NCF1B – Putative neutrophil cytosol factor 1B, Homo sapiens

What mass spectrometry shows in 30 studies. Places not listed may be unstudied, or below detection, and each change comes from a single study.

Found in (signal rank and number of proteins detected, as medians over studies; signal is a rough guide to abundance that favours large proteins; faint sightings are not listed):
- Burkitt lymphoma tumor: no. 670 of 4900 (1 study)
- OSU-CLL cells: no. 280 of 840 (1 study)
- neutrophils: no. 670 of 2700 (2 studies, 130 to 1200)
- melanoma: no. 1400 of 7300 (1 study)
- spleen: no. 1000 of 3200 (1 study)
- uterine fluid: no. 1100 of 2400 (1 study)
- urine: no. 1100 of 2300 (1 study)
- T2 cells: no. 1700 of 4700 (1 study)
- bronchoalveolar lavage fluid: no. 1100 of 2000 (1 study)
- lymphoblastoid cells: no. 1400 of 2700 (1 study)
- tumor interstitial fluid: no. 1300 of 2200 (1 study)
- dental plaque (microbial community with Homo sapiens): no. 1400 of 2500 (1 study)
- acute myeloid leukemia cells: no. 2000 of 4300 (1 study)
- AML cells: no. 2400 of 5700 (1 study)
- tumor: no. 2600 of 6200 (1 study)
- breast: no. 2700 of 5900 (1 study)
- breast tumor: no. 2900 of 6700 (1 study)
- urinary bladder: no. 2500 of 4600 (1 study)
- THP-1 cells: no. 3200 of 5900 (1 study)
- liver: no. 3200 of 4600 (1 study)
- pancreatic stroma: no. 3400 of 5300 (1 study)
- CD4+CCR6+ T cells: no. 3400 of 5000 (1 study)
- exocrine pancreas parenchyma: no. 3700 of 5900 (1 study)
- craniopharyngioma: no. 3600 of 5300 (1 study)

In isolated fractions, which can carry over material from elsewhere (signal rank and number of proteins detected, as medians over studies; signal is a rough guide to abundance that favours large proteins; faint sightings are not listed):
- MOLM-13 cells, mitochondria: no. 78 of 2100 (1 study)
- monocyte-derived macrophages, cell surface: no. 92 of 890 (1 study)
- HL-60 cells, nucleus: no. 220 of 1300 (1 study)

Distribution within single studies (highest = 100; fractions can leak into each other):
- haematopoietic and lymphoid cancer cell lines 100, autonomic ganglia cancer cell lines 24, biliary tract cancer cell lines 23, central nervous system cancer cell lines 17, down to soft tissue cancer cell lines 10

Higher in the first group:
- infrarenal abdominal aorta tissue from human adults; aneurysm tissue without thrombus vs control aorta: 7.6-fold (n=5)
- formalin-fixed paraffin-embedded liver tissue from patients with hepatocellular carcinoma; lymphocyte-rich hepatocellular carcinoma vs adjacent normal tissue: 2.5-fold (n=13)
- mitochondria isolated from COX4I1-knockout human MOLM-13 leukemia cells; wild-type COX4I1 cDNA vs empty vector: 2.1-fold (n=3)
- surface proteins of human monocyte-derived macrophages differentiated in culture from CD14+ blood monocytes; interferon gamma (M1 polarisation) vs M-CSF-only control: 2.3-fold (n=2)

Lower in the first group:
- surface proteins of human monocyte-derived macrophages differentiated in culture from CD14+ blood monocytes; interleukin-4 (M2a polarisation) vs M-CSF-only control: 4.6-fold (n=2)